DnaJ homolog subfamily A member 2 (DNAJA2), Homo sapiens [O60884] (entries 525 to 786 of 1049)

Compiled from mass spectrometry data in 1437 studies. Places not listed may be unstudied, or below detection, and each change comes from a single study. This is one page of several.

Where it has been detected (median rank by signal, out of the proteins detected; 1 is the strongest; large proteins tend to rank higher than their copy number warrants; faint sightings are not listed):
  paraganglioma	rank 1000 of 3500 (1 study)
  H4 neuroglioma cells	rank 1000 of 3500 (1 study)
  colorectal adenoma	rank 1400 of 6300 (2 studies, 970 to 1800)
  white matter	rank 780 of 2000 (6 studies, 660 to 1200)
  coronary artery endothelial cells	rank 1100 of 3900 (4 studies, 800 to 1400)
  thymus	rank 970 of 3100 (1 study)
  Expi293F cells	rank 1000 of 3400 (1 study)
  pancreatic duct-like organoids	rank 1300 of 5200 (2 studies, 880 to 1600)
  colon organoids	rank 1000 of 3300 (3 studies, 940 to 1600)
  HPNE cells	rank 1200 of 4900 (1 study)
  cardiac organoids	rank 1300 of 5200 (2 studies, 1200 to 1400)
  mature monocyte-derived dendritic cells (Homo sapiens with human herpesvirus 2)	rank 1100 of 3800 (1 study)
  iPSC-derived retinal pigment epithelium	rank 1500 of 7600 (1 study)
  platelets	rank 1000 of 3300 (4 studies, 950 to 1500)
  microglia	rank 1500 of 7200 (1 study)
  KYSE-270 cells	rank 1600 of 8300 (1 study)
  mitral valve	rank 970 of 3000 (1 study)
  dermal fibroblasts	rank 1300 of 5300 (10 studies, middle half 1100 to 1500)
  Huh7 cells (Homo sapiens with Dengue virus)	rank 760 of 1800 (1 study)
  RMG-1 cells	rank 900 of 2500 (1 study)
  primary hepatocytes	rank 1300 of 4900 (3 studies, 900 to 1800)
  HFF-1 cells	rank 1200 of 4700 (4 studies, 1100 to 1400)
  metastatic pancreatic ductal adenocarcinoma tumor	rank 1500 of 7000 (1 study)
  medulloblastoma tumor	rank 1600 of 8300 (1 study)
  monocyte-derived mature dendritic cells (Homo sapiens with Human alphaherpesvirus 2)	rank 1100 of 3900 (1 study)
  circulating osteoprogenitor cells	rank 960 of 2900 (1 study)
  temporal lobe	rank 1100 of 3800 (1 study)
  OKF6/TERT1 cells	rank 1200 of 4100 (1 study)
  myoblasts	rank 930 of 2700 (2 studies, 880 to 990)
  ReN-derived astrocytes	rank 870 of 2300 (1 study)
  EA.hy926 cells	rank 1600 of 7900 (2 studies, 660 to 2500)
  OCI-Ly1 cells	rank 1600 of 7900 (1 study)
  skin fibroblasts	rank 1200 of 4100 (9 studies, middle half 1000 to 1300)
  BEAS-2B cells	rank 1300 of 5100 (2 studies)
  heart	rank 1100 of 3500 (4 studies, 910 to 1200)
  Huh7 cells (Homo sapiens with Poliovirus)	rank 770 of 1800 (1 study)
  skeletal muscle fibers	rank 850 of 2200 (7 studies, 340 to 1400)
  lung tumor	rank 1300 of 4700 (5 studies, 1200 to 1500)
  pancreatic tumor	rank 1600 of 7600 (3 studies, 1300 to 1700)
  lens	rank 540 of 880 (2 studies, 520 to 570)
  right atrial appendage	rank 1100 of 3900 (1 study)
  HSB-2 cells	rank 1100 of 3300 (1 study)
  CD4+CCR6+ T cells	rank 1300 of 5000 (1 study)
  LNCaP-abl cells	rank 800 of 1900 (1 study)
  blood platelets	rank 940 of 2600 (4 studies, 660 to 1700)
  92-1 cells	rank 1000 of 2900 (1 study)
  sensorimotor cortex	rank 1100 of 3200 (1 study)
  HMC3 cells	rank 1700 of 8100 (2 studies, 1200 to 2100)
  oocytes	rank 810 of 1900 (1 study)
  KM12L4a cells	rank 1400 of 5600 (1 study)
  Caco-2 cells (Homo sapiens with Severe acute respiratory syndrome coronavirus 2)	rank 1300 of 5100 (4 studies, 780 to 2200)
  JHOC-5 cells	rank 1500 of 6900 (2 studies, 1500 to 1600)
  KMS-34 cells	rank 1300 of 4700 (1 study)
  MDA-MB-435 cells	rank 840 of 2000 (1 study)
  esophageal epithelium	rank 930 of 2500 (1 study)
  dentate gyrus	rank 1300 of 4900 (1 study)
  granulosa cells	rank 1200 of 4000 (4 studies, 900 to 1500)
  parietal cortex	rank 1100 of 3700 (1 study)
  umbilical vein endothelial cells	rank 1200 of 4100 (6 studies, 680 to 1400)
  CD34+ hematopoietic stem/progenitor cells	rank 1600 of 7000 (1 study)
  urinary bladder	rank 1300 of 4600 (1 study)
  OSU-CLL cells	rank 540 of 840 (1 study)
  HEK293T cells (Homo sapiens with Severe acute respiratory syndrome coronavirus 2)	rank 1400 of 5200 (1 study)
  HPB-ALL cells	rank 1100 of 3200 (1 study)
  THP-1 cells (Homo sapiens with Mycobacterium marinum)	rank 1000 of 3100 (1 study)
  jejunal mucosa	rank 1500 of 6400 (1 study)
  adipose tissue mast cells	rank 1000 of 3000 (1 study)
  brain microvascular endothelial cells	rank 1300 of 4900 (5 studies, 910 to 1400)
  aortic endothelial cells	rank 1500 of 6100 (2 studies, 1400 to 1500)
  brown adipocytes	rank 1000 of 3100 (1 study)
  coronary artery smooth muscle cells	rank 1100 of 3600 (2 studies, 1100 to 1200)
  urothelial tumoroids	rank 1200 of 3800 (1 study)
  MKN cells	rank 890 of 2200 (1 study)
  spleen	rank 1100 of 3200 (1 study)
  stratum corneum	rank 1100 of 3500 (1 study)
  middle temporal gyrus	rank 1100 of 3200 (1 study)
  ECRF24 cells	rank 1100 of 3300 (1 study)
  ALL-SIL cells	rank 1100 of 3300 (1 study)
  bone marrow stromal cells	rank 1000 of 2800 (2 studies, 990 to 1000)
  VCaP cells	rank 1500 of 6300 (2 studies)
  cerebellum	rank 1200 of 3700 (5 studies, 450 to 1400)
  induced hepatocytes	rank 1500 of 5900 (1 study)
  liver	rank 1300 of 4800 (17 studies, middle half 1100 to 1600)
  iPSC-derived astrocytes	rank 1600 of 6800 (4 studies, 820 to 3300)
  CD34+ bone marrow cells	rank 1200 of 4100 (1 study)
  HBEC3-KT cells	rank 1300 of 4600 (1 study)
  H1975 cells	rank 1100 of 3000 (1 study)
  UPMD2 cells	rank 1100 of 3200 (1 study)
  C-33 A cells	rank 720 of 1400 (1 study)
  glioma stem cells	rank 1600 of 7000 (3 studies, 770 to 1800)
  H1792 cells	rank 1000 of 2900 (1 study)
  heart left ventricle	rank 1100 of 3100 (5 studies, 710 to 2000)
  OVSAHO cells	rank 1400 of 5000 (1 study)
  PL45 cells	rank 980 of 2500 (1 study)
  Hs 578T cells	rank 1500 of 5600 (2 studies, 1400 to 1500)
  peripheral blood leukemia cells	rank 1500 of 5600 (3 studies, 1400 to 1600)
  LGG275 astrocytoma cells	rank 1400 of 5300 (1 study)
  lung microvascular endothelial cells	rank 1300 of 4600 (1 study)
  induced regulatory T cells	rank 1200 of 3500 (1 study)
  KGN cells	rank 1300 of 4100 (3 studies, 880 to 1300)
  MDA-MB-415 cells	rank 1300 of 4000 (1 study)
  Capan-2 cells	rank 970 of 2400 (3 studies, 940 to 1300)
  myotubes	rank 1200 of 3500 (2 studies, 1000 to 1300)
  CD8+ T cells	rank 960 of 2400 (4 studies, 780 to 1600)
  ES-2 cells	rank 1400 of 4800 (1 study)
  CuFi-5 cells	rank 1200 of 3700 (1 study)
  HK-2 cells (Homo sapiens with Severe acute respiratory syndrome coronavirus 2)	rank 1300 of 4300 (1 study)
  monocyte-derived mature dendritic cells	rank 1200 of 3900 (1 study)
  bone marrow mesenchymal stromal cells	rank 1400 of 4800 (2 studies, 1000 to 1800)
  soleus muscle	rank 1400 of 4700 (2 studies, 630 to 2100)
  OMM2.5 cells	rank 1200 of 3400 (1 study)
  urothelial tumor cells	rank 1200 of 3700 (1 study)
  C3A cells	rank 1200 of 3400 (1 study)
  ileum	rank 1200 of 3500 (1 study)
  blood neutrophils	rank 1200 of 3500 (10 studies, middle half 1000 to 1300)
  podocytes	rank 1100 of 2900 (1 study)
  AMO-1 cells	rank 1300 of 3900 (2 studies, 1200 to 1300)
  BT40 cells	rank 1400 of 4600 (1 study)
  CD4+ T cells	rank 1500 of 5200 (4 studies, 1000 to 2000)
  intervertebral disc	rank 760 of 1400 (1 study)
  lung adenocarcinoma cells	rank 1700 of 7100 (2 studies, 450 to 3000)
  dental pulp stem cells	rank 1300 of 4400 (1 study)
  skin	rank 1200 of 3400 (9 studies, middle half 1000 to 2200)
  kidney tubulointerstitium	rank 1700 of 6800 (1 study)
  Caco-2 cells	rank 1400 of 4900 (6 studies, 780 to 3200)
  mesangial cells	rank 1700 of 6800 (1 study)
  HFFF2 cells	rank 1700 of 6700 (1 study)
  peripheral blood AML blasts	rank 1500 of 5500 (1 study)
  mature monocyte-derived dendritic cells	rank 1300 of 3800 (1 study)
  H1944 cells	rank 1100 of 2700 (1 study)
  prostate tumor xenograft	rank 810 of 1500 (1 study)
  air-liquid interface bronchial epithelial cultures (Homo sapiens with Rhinovirus C)	rank 920 of 1900 (1 study)
  nasal epithelium ALI culture	rank 1400 of 4300 (1 study)
  myocardium	rank 1100 of 2800 (1 study)
  nasal epithelium ALI culture (Homo sapiens with Severe acute respiratory syndrome coronavirus 2)	rank 1400 of 4300 (1 study)
  skull bone marrow	rank 1400 of 4300 (1 study)
  PANC-1 and stellate cell co-culture	rank 990 of 2200 (1 study)
  SCC-25 cells	rank 1200 of 3300 (1 study)
  rectal cancer	rank 1300 of 4000 (1 study)
  iris	rank 1100 of 2800 (1 study)
  VM-Cub-1 cells	rank 1000 of 2400 (1 study)
  placental villi (Homo sapiens with Zika virus)	rank 1200 of 3200 (1 study)
  HSC-6 cells	rank 1200 of 3200 (1 study)
  hepatocytes	rank 1300 of 3500 (7 studies, 850 to 1400)
  skin organoid epidermis	rank 1800 of 7100 (1 study)
  HepaRG cells	rank 1000 of 2200 (3 studies, 870 to 1100)
  bone marrow plasma cells	rank 1500 of 4900 (2 studies, 1400 to 1700)
  olfactory neuroepithelial cells	rank 1200 of 2900 (1 study)
  subcutaneous adipose tissue	rank 1400 of 3900 (2 studies, 1200 to 1600)
  endothelial colony forming cells	rank 2000 of 8300 (1 study)
  colon mucosa	rank 1300 of 3700 (4 studies, 850 to 2000)
  breast	rank 1400 of 4200 (4 studies, 1300 to 2100)
  patient-derived glioblastoma cells	rank 1400 of 4100 (1 study)
  placental villi	rank 1200 of 3200 (1 study)
  UMRC-2 cells	rank 1100 of 2400 (1 study)
  SK-N-SH cells (Homo sapiens with Severe acute respiratory syndrome coronavirus 2)	rank 1500 of 4600 (1 study)
  CFPAC-1 cells	rank 1000 of 2200 (2 studies, 990 to 1100)
  iPSC-derived microglia	rank 1800 of 6700 (2 studies, 1800 to 1900)
  colon	rank 1500 of 4400 (5 studies, 910 to 2000)
  umbilical cord blood	rank 1000 of 2200 (1 study)
  IGROV1 cells	rank 1600 of 5200 (1 study)
  prostate	rank 1500 of 4700 (2 studies, 1400 to 1600)
  occipital cortex	rank 1400 of 3800 (1 study)
  proximal tubular epithelial cells	rank 1800 of 6400 (1 study)
  colon submucosa/wall	rank 1200 of 3000 (1 study)
  jejunal enteroids	rank 1900 of 6700 (1 study)
  bone marrow	rank 1400 of 3800 (2 studies, 1300 to 1500)
  HPAC cells	rank 1100 of 2400 (3 studies, 520 to 1300)
  RPTEC/TERT1 cells	rank 1300 of 3300 (2 studies, 1200 to 1400)
  pancreatic cancer cells	rank 1800 of 6300 (3 studies, 1500 to 2000)
  monocytes (Homo sapiens with Zika virus)	rank 1200 of 2800 (1 study)
  intrahepatic cholangiocarcinoma cell lines	rank 1200 of 2700 (1 study)
  intracellular in epithelial cells (Pseudomonas aeruginosa with Homo sapiens)	rank 1500 of 4200 (1 study)
  HFF-1 cells (Homo sapiens with Monkeypox virus)	rank 1300 of 3000 (1 study)
  cerebellar cortex	rank 890 of 1500 (1 study)
  pelvis bone marrow	rank 1700 of 5500 (1 study)
  HLE-B3 cells	rank 1600 of 4600 (1 study)
  endothelial cells	rank 1500 of 4300 (1 study)
  monocytes	rank 1300 of 2900 (4 studies, 1200 to 1400)
  N/TERT-1 keratinocytes	rank 1900 of 6900 (1 study)
  articular chondrocytes	rank 2000 of 7200 (1 study)
  ovarian carcinoma	rank 1600 of 4400 (1 study)
  frontal lobe	rank 1300 of 3000 (1 study)
  B cells	rank 1300 of 2900 (3 studies, 980 to 1300)
  urine	rank 1100 of 2300 (1 study)
  KM12 cells	rank 1800 of 5500 (2 studies, 1600 to 2000)
  skin mast cells	rank 1300 of 2900 (1 study)
  glioblastoma stem cells	rank 1400 of 3400 (1 study)
  breast tumor	rank 1600 of 4600 (5 studies, 630 to 2600)
  occipital artery	rank 1600 of 4200 (1 study)
  SW48 cells	rank 1400 of 3400 (1 study)
  iPSC-derived macrophages	rank 1600 of 4500 (4 studies, 1400 to 1700)
  cortical plate	rank 1200 of 2600 (1 study)
  motor cortex	rank 1400 of 3000 (1 study)
  skin-derived mast cells	rank 1600 of 4100 (1 study)
  QBI-293 cells	rank 2100 of 7000 (1 study)
  CD3+ T cells	rank 1400 of 3100 (1 study)
  monocyte-derived mature dendritic cells (Homo sapiens with Human alphaherpesvirus 1)	rank 1500 of 3900 (1 study)
  786-O cells	rank 1100 of 1900 (2 studies, 1000 to 1100)
  kidney cortex	rank 1700 of 4600 (2 studies, 1400 to 2000)
  ventricular zone	rank 1300 of 2600 (1 study)
  semen	rank 1100 of 1800 (1 study)
  ACH-3P cells	rank 1300 of 2600 (1 study)
  NUGC cells	rank 1200 of 2200 (1 study)
  Caki-2 cells	rank 1400 of 3300 (1 study)
  iPSC-derived podocytes	rank 1500 of 3400 (1 study)
  infrarenal aorta	rank 1200 of 2300 (1 study)
  OE19 cells	rank 1400 of 3200 (1 study)
  NCH82 cells	rank 1300 of 2600 (1 study)
  tumor-associated macrophages	rank 1700 of 4700 (2 studies, 1700 to 1800)
  bone marrow reticulocytes	rank 1100 of 1700 (1 study)
  adipocytes	rank 1600 of 3700 (2 studies, 1500 to 1700)
  vertebra bone marrow	rank 1900 of 5400 (1 study)
  regulatory T cells	rank 1400 of 3100 (1 study)
  SUIT-2.028 cells	rank 1100 of 1700 (1 study)
  conventional CD4+ T cells	rank 1400 of 3000 (1 study)
  uterine fluid	rank 1300 of 2400 (1 study)
  skin tumor	rank 2100 of 6500 (1 study)
  meninges	rank 1500 of 3100 (1 study)
  WI-38 cells	rank 1300 of 2500 (1 study)
  amniotic fluid cells	rank 1400 of 2700 (1 study)
  exocrine pancreas	rank 2000 of 5800 (2 studies, 1600 to 2400)
  temporal artery	rank 1700 of 4200 (1 study)
  MDA-MB-231-LM2 cells	rank 2000 of 5600 (1 study)
  IMR-32 cells	rank 1500 of 3200 (1 study)
  mature monocyte-derived dendritic cells (Homo sapiens with human herpesvirus 1)	rank 1600 of 3800 (1 study)
  oral squamous cell carcinoma tissue	rank 1100 of 1700 (1 study)
  HSMM-C3 cells	rank 1700 of 4100 (1 study)
  H1688 cells	rank 1300 of 2200 (1 study)
  PC-3 and PC-3M cells	rank 1400 of 2600 (1 study)
  monocyte-derived macrophages	rank 1800 of 4300 (9 studies, middle half 1400 to 2000)
  kidney	rank 1600 of 3600 (6 studies, 1000 to 2000)
  kidney organoids	rank 1700 of 3800 (2 studies, 1500 to 1900)
  K029A cells	rank 2200 of 6600 (1 study)
  seminal vesicle	rank 1200 of 1800 (1 study)
  pleura	rank 2100 of 5500 (1 study)
  left atrial appendage	rank 1300 of 2200 (1 study)
  teratoma	rank 1600 of 3400 (1 study)
  adrenal gland	rank 2200 of 6300 (3 studies, 2200 to 3000)
  visceral adipose tissue	rank 1400 of 2400 (2 studies, 1200 to 1500)
  cytotrophoblast progenitor cells	rank 1500 of 2900 (1 study)
  MUTZ-3 cells	rank 1800 of 4200 (1 study)
  kidney tubules	rank 2000 of 5000 (1 study)
  SNU-387 cells	rank 2300 of 6300 (2 studies, 2000 to 2500)
  internal thoracic artery endothelial cells	rank 1600 of 3000 (1 study)
  COR-L24 cells	rank 2600 of 8500 (1 study)
  patient-derived tumoroids	rank 2300 of 6600 (1 study)
  skeletal muscle myotubes	rank 1700 of 3400 (2 studies, 1500 to 1800)
  glomerulus	rank 1200 of 1900 (3 studies, 990 to 1900)
  gingival crevicular fluid (Homo sapiens with microbial community)	rank 1400 of 2500 (1 study)
  RERF-LC-KJ cells	rank 1700 of 3300 (1 study)
  femoral artery	rank 1800 of 3600 (1 study)
  type 1 skeletal muscle fibers	rank 1300 of 1900 (1 study)
  lymph node	rank 1300 of 2000 (1 study)
  endometrium	rank 1800 of 4000 (1 study)
  glioblastoma tumor	rank 1600 of 3100 (1 study)
  pancreatic tumor epithelium	rank 1700 of 3200 (1 study)
  1411H cells	rank 1300 of 2100 (1 study)
  type 2 skeletal muscle fibers	rank 1300 of 1900 (1 study)
  SK-N-BE(2)-C cells	rank 2000 of 4700 (1 study)
  thyroid	rank 1300 of 1900 (2 studies)
  foreskin fibroblasts	rank 1600 of 3000 (3 studies, 910 to 1600)